## Sus scrofa ERI1 exoribonuclease family member 3 (ERI3) [A0A287A893]

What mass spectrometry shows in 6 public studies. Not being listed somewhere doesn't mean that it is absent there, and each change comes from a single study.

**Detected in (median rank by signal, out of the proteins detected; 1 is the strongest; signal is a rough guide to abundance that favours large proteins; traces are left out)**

- fermented sausage (Sus scrofa with Lactococcus lactis)  no. 1100 of 1900 (1 study)
- longissimus dorsi muscle  no. 2400 of 5100 (1 study)
- pituitary gland  no. 2900 of 6400 (1 study)
- caudate nucleus  no. 2600 of 5100 (1 study)
- pancreas  no. 3200 of 6900 (1 study)
- pancreatic ductal organoids  no. 3600 of 8300 (1 study)
- cerebral cortex  no. 2700 of 4600 (1 study)